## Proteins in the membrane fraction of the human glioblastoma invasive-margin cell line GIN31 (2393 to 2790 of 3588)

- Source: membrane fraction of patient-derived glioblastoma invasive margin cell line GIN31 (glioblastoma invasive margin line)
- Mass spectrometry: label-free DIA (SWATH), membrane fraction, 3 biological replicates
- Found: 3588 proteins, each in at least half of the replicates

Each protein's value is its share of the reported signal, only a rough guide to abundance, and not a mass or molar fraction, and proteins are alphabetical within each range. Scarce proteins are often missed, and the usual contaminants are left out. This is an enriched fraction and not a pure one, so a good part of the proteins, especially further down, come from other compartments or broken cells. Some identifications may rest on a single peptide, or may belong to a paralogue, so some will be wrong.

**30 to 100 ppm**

| gene name | accession | known location |
| --- | --- | --- |
| AARS2 | Q5JTZ9 | mitochondrion |
| ABHD16A | O95870 | membrane |
| ABI1 | Q8IZP0 | cytoplasm and nucleus |
| ACOX3 | O15254 | peroxisome |
| ACSF2 | Q96CM8 | mitochondrion |
| ACSM2A | Q08AH3 | mitochondrion |
| ADAM15 | Q13444 | endomembrane system and cell junction |
| ADAM17 | P78536 | cell membrane |
| ADAR | P55265 | cytoplasm and nucleus |
| ADD1 | P35611 | cytoplasm and cytoskeleton |
| ADPRS | Q9NX46 | nucleus and cytoplasm |
| ADRM1 | Q16186 | cytoplasm and nucleus |
| ADSS2 | P30520 | cytoplasm and mitochondrion |
| AFAP1 | Q8N556 | cytoplasm and cytoskeleton |
| AGPAT5 | Q9NUQ2 | endoplasmic reticulum and nucleus |
| AGTRAP | Q6RW13 | endoplasmic reticulum and Golgi |
| AK4 | P27144 | mitochondrion |
| ALG6 | Q9Y672 | endoplasmic reticulum |
| ALG8 | Q9BVK2 | endoplasmic reticulum |
| AMFR | Q9UKV5 | endoplasmic reticulum |
| AMPH | P49418 | cytoplasmic vesicle and secretory vesicle |
| ANKFY1 | Q9P2R3 | cytoplasm and endosome membrane |
| ANKRD13A | Q8IZ07 | cell membrane and late endosome |
| ANP32E | Q9BTT0 | cytoplasm and nucleus |
| AP1S2 | P56377 | Golgi and cytoplasmic vesicle membrane |
| AP2S1 | P53680 | cell membrane and membrane |
| AP3B1 | O00203 | cytoplasmic vesicle and clathrin-coated vesicle membrane |
| AP3S1 | Q92572 | Golgi and cytoplasmic vesicle membrane |
| APPL1 | Q9UKG1 | early endosome membrane and nucleus |
| ARAF | P10398 |  |
| ARHGAP17 | Q68EM7 | membrane and cytoplasm |
| ARL3 | P36405 | Golgi and cytoplasm |
| ASAP1 | Q9ULH1 | cytoplasm and membrane |
| ASCC2 | Q9H1I8 | nucleus |
| ASNS | P08243 |  |
| ATAD1 | Q8NBU5 | mitochondrion and peroxisome |
| ATG7 | O95352 | cytoplasm and preautophagosomal structure |
| ATOX1 | O00244 |  |
| ATP13A3 | Q9H7F0 | recycling endosome membrane and early endosome membrane |
| ATP6V0A2 | Q9Y487 | cell membrane and endosome membrane |
| ATP6V1D | Q9Y5K8 | membrane and cytoplasmic vesicle |
| ATP7A | Q04656 | Golgi and cell membrane |
| AURKB | Q96GD4 | nucleus and chromosome |
| B3GNT7 | Q8NFL0 | Golgi |
| BACE1 | P56817 | cell membrane and Golgi |
| BAIAP2 | Q9UQB8 | cytoplasm and membrane |
| BRI3 | O95415 | lysosome and cytoplasm |
| BRI3BP | Q8WY22 | mitochondrion |
| BUD31 | P41223 | nucleus |
| C6orf89 | Q6UWU4 | Golgi and midbody |
| CAMK2G | Q13555 | sarcoplasmic reticulum membrane |
| CAP2 | P40123 | cell membrane |
| CASK | O14936 | nucleus and cytoplasm |
| CBR3 | O75828 | cytoplasm |
| CCDC50 | Q8IVM0 | cytoplasm |
| CCDC51 | Q96ER9 | mitochondrion |
| CD99 | P14209 | membrane |
| CDH4 | P55283 | cell membrane |
| CDH5 | P33151 | cell junction and adherens junction |
| CDK5 | Q00535 | cytoplasm and nucleus |
| CGGBP1 | Q9UFW8 | nucleus |
| CHMP2B | Q9UQN3 | cytoplasm and cytosol |
| CKLF | Q9UBR5 | secreted and membrane |
| CLASP2 | O75122 | cytoplasm and cytoskeleton |
| CLDND1 | Q9NY35 | cell junction and tight junction |
| CNDP2 | Q96KP4 | cytoplasm |
| CNOT1 | A5YKK6 | cytoplasm and p-body |
| CNOT3 | O75175 | cytoplasm and nucleus |
| COA3 | Q9Y2R0 | mitochondrion |
| COL4A2 | P08572 | secreted and extracellular space |
| COL6A3 | P12111 | secreted and extracellular space |
| COPE | O14579 | cytoplasm and Golgi |
| COPS8 | Q99627 | cytoplasm and nucleus |
| CORO2B | Q9UQ03 | cytoplasm and cytoskeleton |
| CPSF6 | Q16630 | nucleus and nucleoplasm |
| CRELD1 | Q96HD1 | membrane |
| CSNK2A1 | P68400 | nucleus |
| CTBP1 | Q13363 | cytoplasm and nucleus |
| CTDNEP1 | O95476 | endoplasmic reticulum and nucleus |
| CYB561D2 | O14569 | endoplasmic reticulum and cytoplasmic vesicle membrane |
| CYB5A | P00167 | endoplasmic reticulum and microsome membrane |
| CZIB | Q9NWV4 |  |
| DAB2 | P98082 | cytoplasm and cytoplasmic vesicle |
| DAPK3 | O43293 | nucleus and pml body |
| DCXR | Q7Z4W1 | membrane |
| DERL2 | Q9GZP9 | endoplasmic reticulum |
| DHODH | Q02127 | mitochondrion |
| DHX15 | O43143 | nucleus and nucleolus |
| DNAJB12 | Q9NXW2 | endoplasmic reticulum and nucleus |
| DNAJB6 | O75190 | cytoplasm and perinuclear region |
| DNAJC1 | Q96KC8 | endoplasmic reticulum and nucleus |
| DNAJC19 | Q96DA6 | mitochondrion |
| DNAJC2 | Q99543 | nucleus and cytoplasm |
| DNM1L | O00429 | cytoplasm and cytosol |
| DOCK10 | Q96BY6 | nucleus and cytoplasm |
| DOCK9 | Q9BZ29 | endomembrane system |
| DYNC1LI2 | O43237 | cytoplasm and cytoskeleton |
| DYNLT1 | P63172 | Golgi and cytoplasm |
| EARS2 | Q5JPH6 | mitochondrion |
| EDC3 | Q96F86 | cytoplasm and p-body |
| EDC4 | Q6P2E9 | cytoplasm and p-body |
| EDEM3 | Q9BZQ6 | endoplasmic reticulum |
| EFNB1 | P98172 | cell membrane and membrane raft |
| EFTUD2 | Q15029 | nucleus |
| EIF2B3 | Q9NR50 | cytoplasm and cytosol |
| ERG28 | Q9UKR5 | endoplasmic reticulum |
| EXD2 | Q9NVH0 | mitochondrion and nucleus |
| EXOC5 | O00471 | cytoplasm and midbody |
| EXOC7 | Q9UPT5 | cytoplasm and cytosol |
| FADS3 | Q9Y5Q0 | endoplasmic reticulum |
| FAHD2A | Q96GK7 | mitochondrion |
| FAM20B | O75063 | Golgi |
| FAS | P25445 | cell membrane and membrane raft |
| FBN1 | P35555 | secreted and extracellular space |
| FDX2 | Q6P4F2 | mitochondrion |
| FKBP5 | Q13451 | cytoplasm and nucleus |
| FOXK1 | P85037 | nucleus and cytoplasm |
| FRG1 | Q14331 | nucleus and cajal body |
| FYN | P06241 | cytoplasm and nucleus |
| FZD2 | Q14332 | membrane and cell membrane |
| G6PC3 | Q9BUM1 | endoplasmic reticulum |
| GALK1 | P51570 |  |
| GALNT1 | Q10472 | Golgi and secreted |
| GHDC | Q8N2G8 | endoplasmic reticulum and nucleus |
| GLIPR1 | P48060 | membrane |
| GMFB | P60983 |  |
| GMPPB | Q9Y5P6 | cytoplasm |
| GNPNAT1 | Q96EK6 | Golgi and endosome membrane |
| GOLGA2 | Q08379 | Golgi and endoplasmic reticulum |
| GORASP2 | Q9H8Y8 | Golgi and endoplasmic reticulum |
| GOT1 | P17174 | cytoplasm |
| GPAT4 | Q86UL3 | endoplasmic reticulum |
| GSDME | O60443 | cell membrane and cytoplasm |
| GSK3B | P49841 | cytoplasm and nucleus |
| HBS1L | Q9Y450 | cytoplasm |
| HDAC1 | Q13547 | nucleus |
| HDAC2 | Q92769 | nucleus and cytoplasm |
| HDGFL2 | Q7Z4V5 | nucleus and cytoplasm |
| HEBP1 | Q9NRV9 | cytoplasm |
| HGFAC | Q04756 | secreted |
| HINT2 | Q9BX68 | mitochondrion |
| HLTF | Q14527 | cytoplasm and nucleus |
| ICMT | O60725 | endoplasmic reticulum |
| IFRD1 | O00458 |  |
| IGSF8 | Q969P0 | cell membrane |
| IL6ST | P40189 | cell membrane and secreted |
| ITPRIP | Q8IWB1 | cell membrane and nucleus |
| JUP | P14923 | cell junction and adherens junction |
| KCT2 | Q8NC54 | membrane |
| KCTD12 | Q96CX2 | presynaptic cell membrane and postsynaptic cell membrane |
| KCTD5 | Q9NXV2 | cytoplasm and cytosol |
| KDELR2 | P33947 | endoplasmic reticulum and Golgi |
| KIAA2013 | Q8IYS2 | membrane |
| KIFC1 | Q9BW19 | nucleus and cytoplasm |
| KYAT3 | Q6YP21 |  |
| LANCL1 | O43813 | cytoplasm and cell membrane |
| LARS2 | Q15031 | mitochondrion |
| LGALS8 | O00214 | cytoplasmic vesicle and cytoplasm |
| LMNB2 | Q03252 | nucleus |
| LOXL2 | Q9Y4K0 | secreted and extracellular space |
| LPCAT2 | Q7L5N7 | endoplasmic reticulum and Golgi |
| LPXN | O60711 | cytoplasm and cell junction |
| LRP10 | Q7Z4F1 | membrane and coated pit |
| LRRC8E | Q6NSJ5 | cell membrane and endoplasmic reticulum |
| LRRFIP1 | Q32MZ4 | nucleus and cytoplasm |
| LRRN4CL | Q8ND94 | membrane |
| LSM14B | Q9BX40 | cytoplasm and cytoplasmic ribonucleoprotein granule |
| LSM2 | Q9Y333 | nucleus |
| LUC7L | Q9NQ29 |  |
| LYPLAL1 | Q5VWZ2 | cytoplasm and cytosol |
| MAD2L1 | Q13257 | nucleus and chromosome |
| MAIP1 | Q8WWC4 | mitochondrion |
| MANEA | Q5SRI9 | Golgi |
| MAP1S | Q66K74 | nucleus and cytoplasm |
| MARCHF5 | Q9NX47 | mitochondrion and endoplasmic reticulum |
| MAT2B | Q9NZL9 |  |
| MCCC2 | Q9HCC0 | mitochondrion |
| MCM2 | P49736 | nucleus and chromosome |
| MCUR1 | Q96AQ8 | mitochondrion |
| ME3 | Q16798 | mitochondrion |
| MEST | Q5EB52 | endoplasmic reticulum |
| MFN1 | Q8IWA4 | mitochondrion and cytoplasm |
| MFSD10 | Q14728 | nucleus and cell membrane |
| MGAT1 | P26572 | Golgi and cytoplasm |
| MIEF1 | L0R8F8 | mitochondrion |
| MIX23 | Q4VC31 |  |
| MLPH | Q9BV36 | cytoplasm |
| MMS19 | Q96T76 | nucleus and cytoplasm |
| MOB3A | Q96BX8 |  |
| MOB4 | Q9Y3A3 | cytoplasm and perinuclear region |
| MRE11 | P49959 | nucleus and chromosome |
| MRPL10 | Q7Z7H8 | mitochondrion |
| MRPL40 | Q9NQ50 | mitochondrion |
| MRPL46 | Q9H2W6 | mitochondrion |
| MRPL50 | Q8N5N7 | mitochondrion |
| MRPL51 | Q4U2R6 | mitochondrion |
| MRPS15 | P82914 | mitochondrion |
| MRPS21 | P82921 | mitochondrion |
| MRPS30 | Q9NP92 | mitochondrion |
| MRTO4 | Q9UKD2 | nucleus and nucleolus |
| MSRA | Q9UJ68 | mitochondrion and cytoplasm |
| MT-ND2 | P03891 | mitochondrion |
| MTMR10 | Q9NXD2 |  |
| MTPAP | Q9NVV4 | cytoplasm and mitochondrion |
| MTPN | P58546 | cytoplasm and nucleus |
| MTX1 | Q13505 | membrane and mitochondrion |
| MUL1 | Q969V5 | mitochondrion and peroxisome |
| MYG1 | Q9HB07 | nucleus and nucleoplasm |
| MYO18A | Q92614 | Golgi and cytoplasm |
| MYO1D | O94832 | cytoplasm and perikaryon |
| NAA10 | P41227 | cytoplasm and nucleus |
| NADK2 | Q4G0N4 | mitochondrion |
| NAPG | Q99747 | membrane and Golgi |
| NAT10 | Q9H0A0 | nucleus and nucleolus |
| NAT14 | Q8WUY8 | membrane |
| NCAPD2 | Q15021 | nucleus and cytoplasm |
| NCAPH | Q15003 | nucleus and cytoplasm |
| NCS1 | P62166 | Golgi and postsynaptic density |
| NDUFB6 | O95139 | mitochondrion |
| NDUFB7 | P17568 | mitochondrion |
| NDUFC2 | O95298 | mitochondrion |
| NECTIN3 | Q9NQS3 | cell membrane and postsynaptic cell membrane |
| NEDD8 | Q15843 | nucleus |
| NFU1 | Q9UMS0 | mitochondrion and cytoplasm |
| NMT2 | O60551 | cytoplasm and membrane |
| NOL6 | Q9H6R4 | nucleus and nucleolus |
| NOMO2 | Q5JPE7 | endoplasmic reticulum |
| NOP2 | P46087 | nucleus and nucleolus |
| NT5C3A | Q9H0P0 | cytoplasm and endoplasmic reticulum |
| NT5DC1 | Q5TFE4 |  |
| NTPCR | Q9BSD7 |  |
| NUDT16L1 | Q9BRJ7 | nucleus |
| NUDT5 | Q9UKK9 | nucleus |
| OGA | O60502 | nucleus and cytoplasm |
| OPTN | Q96CV9 | cytoplasm and perinuclear region |
| ORMDL3 | Q8N138 | endoplasmic reticulum |
| OSMR | Q99650 | membrane |
| P3H2 | Q8IVL5 | endoplasmic reticulum and sarcoplasmic reticulum |
| PAK1IP1 | Q9NWT1 | nucleus and nucleolus |
| PAM | P19021 | cytoplasmic vesicle and secretory vesicle membrane |
| PBDC1 | Q9BVG4 |  |
| PBXIP1 | Q96AQ6 | cytoplasm and cytoskeleton |
| PCCB | P05166 | mitochondrion |
| PDCD1LG2 | Q9BQ51 | secreted and endomembrane system |
| PDCL3 | Q9H2J4 | cytoplasm and perinuclear region |
| PDPR | Q8NCN5 | mitochondrion |
| PDS5A | Q29RF7 | nucleus |
| PEX3 | P56589 | peroxisome |
| PHF6 | Q8IWS0 | nucleus and nucleolus |
| PHGDH | O43175 |  |
| PHLDB2 | Q86SQ0 | cytoplasm and cell cortex |
| PHYH | O14832 | peroxisome |
| PI4KA | P42356 | cytoplasm and cell membrane |
| PIEZO1 | Q92508 | endoplasmic reticulum and cell membrane |
| PKD2 | Q13563 | cell projection and cilium membrane |
| PKN2 | Q16513 | cytoplasm and nucleus |
| PLAU | P00749 | secreted |
| PLAUR | Q03405 | cell membrane and cell projection |
| PLCB3 | Q01970 | cytoplasm and membrane |
| PLCD3 | Q8N3E9 | membrane and cytoplasm |
| POLR1E | Q9GZS1 | nucleus and nucleolus |
| POMK | Q9H5K3 | endoplasmic reticulum |
| PPID | Q08752 | cytoplasm and nucleus |
| PPP2R5C | Q13362 | nucleus and chromosome |
| PPP2R5D | Q14738 | cytoplasm and nucleus |
| PPP6C | O00743 | mitochondrion and cytoplasm |
| PRKACA | P17612 | cytoplasm and cell membrane |
| PRKAR2A | P13861 | cytoplasm and cell membrane |
| PRPF8 | Q6P2Q9 | nucleus |
| PRUNE2 | Q8WUY3 | cytoplasm |
| PRXL2A | Q9BRX8 | cytoplasm and secreted |
| PRXL2C | Q7RTV5 |  |
| PSMD6 | Q15008 |  |
| PTBP3 | O95758 |  |
| PTPN23 | Q9H3S7 | nucleus and cytoplasm |
| PXN | P49023 | cytoplasm and cytoskeleton |
| PYGM | P11217 |  |
| QDPR | P09417 |  |
| RAB33B | Q9H082 | Golgi and preautophagosomal structure membrane |
| RAB5IF | Q9BUV8 | endoplasmic reticulum and mitochondrion |
| RACGAP1 | Q9H0H5 | nucleus and cytoplasm |
| RAE1 | P78406 | cytoplasm and nucleus |
| RAP1GDS1 | P52306 | cytoplasm and cytosol |
| RAP2A | P10114 | midbody and cell projection |
| RBM12 | Q9NTZ6 | nucleus |
| RBM28 | Q9NW13 | nucleus and nucleolus |
| RBM8A | Q9Y5S9 | nucleus and cytoplasm |
| RBMS1 | P29558 | nucleus |
| REEP4 | Q9H6H4 | endoplasmic reticulum |
| RETREG3 | Q86VR2 | endoplasmic reticulum |
| RFC2 | P35250 | nucleus |
| RFC4 | P35249 | nucleus |
| RHOT2 | Q8IXI1 | mitochondrion |
| RIC8A | Q9NPQ8 | cytoplasm and cell cortex |
| RO60 | P10155 | cytoplasm |
| ROCK2 | O75116 | cytoplasm and cell membrane |
| RPLP1 | P05386 |  |
| RWDD1 | Q9H446 |  |
| SCAMP1 | O15126 | Golgi and recycling endosome membrane |
| SCARA3 | Q6AZY7 | endoplasmic reticulum and Golgi |
| SCO2 | O43819 | mitochondrion |
| SCPEP1 | Q9HB40 | secreted |
| SCYL2 | Q6P3W7 | cytoplasmic vesicle and clathrin-coated vesicle |
| SDC2 | P34741 | membrane |
| SDF2 | Q99470 | secreted |
| SELENOK | Q9Y6D0 | endoplasmic reticulum and cell membrane |
| SELENON | Q9NZV5 | endoplasmic reticulum |
| SEMA3C | Q99985 | secreted |
| SERINC5 | Q86VE9 | cell membrane and cytoplasm |
| SF1 | Q15637 | nucleus |
| SF3B2 | Q13435 | nucleus |
| SFT2D2 | O95562 | membrane |
| SGPL1 | O95470 | endoplasmic reticulum |
| SH3BGRL | O75368 | cytoplasm and cytosol |
| SH3GLB2 | Q9NR46 | cytoplasm |
| SH3KBP1 | Q96B97 | cytoplasm and cytoskeleton |
| SLAIN2 | Q9P270 | cytoplasm and cytoskeleton |
| SLC16A2 | P36021 | cell membrane and apical cell membrane |
| SLC29A1 | Q99808 | basolateral cell membrane and apical cell membrane |
| SLC35F6 | Q8N357 | mitochondrion and lysosome |
| SLC39A6 | Q13433 | cell membrane and cell projection |
| SLC5A3 | P53794 | apical cell membrane and basolateral cell membrane |
| SLC7A6 | Q92536 | cell membrane |
| SNRNP200 | O75643 | nucleus |
| SNRPD1 | P62314 | cytoplasm and cytosol |
| SNU13 | P55769 | nucleus and nucleolus |
| SNX8 | Q9Y5X2 | early endosome membrane |
| SNX9 | Q9Y5X1 | cytoplasmic vesicle membrane and cell membrane |
| SPART | Q8N0X7 | cytoplasm and midbody |
| SPAST | Q9UBP0 | membrane and endoplasmic reticulum |
| SPPL2B | Q8TCT7 | cell membrane and Golgi |
| SRGAP2 | O75044 | cell membrane and cell projection |
| SRP72 | O76094 | cytoplasm and endoplasmic reticulum |
| SRPK1 | Q96SB4 | cytoplasm and nucleus |
| STAT3 | P40763 | cytoplasm and nucleus |
| STAU2 | Q9NUL3 | cytoplasm and nucleus |
| STX16 | O14662 | Golgi and cytoplasm |
| STX18 | Q9P2W9 | endoplasmic reticulum and Golgi |
| STX8 | Q9UNK0 | membrane |
| STXBP5 | Q5T5C0 | cytoplasm and cell membrane |
| SURF1 | Q15526 | mitochondrion |
| SYT11 | Q9BT88 | cytoplasmic vesicle membrane and perikaryon |
| TAOK3 | Q9H2K8 | cytoplasm and cell membrane |
| TARS2 | Q9BW92 | mitochondrion |
| TBC1D15 | Q8TC07 | cytoplasm |
| TBC1D5 | Q92609 | endosome membrane and cytoplasmic vesicle |
| TBCA | O75347 | cytoplasm and cytoskeleton |
| TCAF1 | Q9Y4C2 | cell membrane |
| TCIRG1 | Q13488 | membrane |
| TCTN3 | Q6NUS6 | membrane |
| TFB1M | Q8WVM0 | mitochondrion |
| TGFB1 | P01137 | secreted and extracellular space |
| TGOLN2 | O43493 | cell membrane and Golgi |
| TIA1 | P31483 | nucleus and cytoplasm |
| TIMP1 | P01033 | secreted |
| TJP2 | Q9UDY2 | cell junction and adherens junction |
| TM7SF3 | Q9NS93 | cell membrane |
| TMEM115 | Q12893 | Golgi |
| TMEM126B | Q8IUX1 | mitochondrion |
| TMEM65 | Q6PI78 | cell membrane and mitochondrion |
| TMEM68 | Q96MH6 | endoplasmic reticulum |
| TMUB1 | Q9BVT8 | membrane and postsynaptic cell membrane |
| TNFAIP2 | Q03169 |  |
| TOMM22 | Q9NS69 | mitochondrion |
| TOR4A | Q9NXH8 | membrane |
| TPCN1 | Q9ULQ1 | lysosome and endosome membrane |
| TPST2 | O60704 | Golgi |
| TRAM2 | Q15035 | membrane |
| TRAPPC3 | O43617 | Golgi and endoplasmic reticulum |
| TRAPPC5 | Q8IUR0 | Golgi and endoplasmic reticulum |
| TRIM3 | O75382 | cytoplasm and early endosome |
| TRIO | O75962 | cytoplasm and cell projection |
| TSPAN9 | O75954 | membrane |
| TTLL12 | Q14166 | cytoplasm and midbody |
| TWSG1 | Q9GZX9 | secreted |
| TXN2 | Q99757 | mitochondrion |
| U2AF1 | Q01081 | nucleus |
| UBA5 | Q9GZZ9 | cytoplasm and nucleus |
| UBE2K | P61086 | cytoplasm |
| UBE3C | Q15386 |  |
| UBQLN1 | Q9UMX0 | cytoplasm and nucleus |
| UBQLN2 | Q9UHD9 | cytoplasm and nucleus |
| UBTD2 | Q8WUN7 | cytoplasm |
| UFSP2 | Q9NUQ7 | endoplasmic reticulum and cytoplasm |
| UMPS | P11172 |  |
| UQCC1 | Q9NVA1 | mitochondrion and cytoplasmic vesicle |
| UQCC2 | Q9BRT2 | mitochondrion |
| UROD | P06132 | cytoplasm and cytosol |
| VASN | Q6EMK4 | membrane and secreted |
| VPS26B | Q4G0F5 | cytoplasm and membrane |
| VPS52 | Q8N1B4 | Golgi and endosome membrane |
| WDR82 | Q6UXN9 | nucleus and chromosome |
| XRCC1 | P18887 | nucleus and chromosome |
| YARS2 | Q9Y2Z4 | mitochondrion |
| YIPF5 | Q969M3 | endoplasmic reticulum and Golgi |
| YTHDC2 | Q9H6S0 | cytoplasm and perinuclear region |
| ZC3H7B | Q9UGR2 | nucleus |
| ZNF622 | Q969S3 | cytoplasm and nucleus |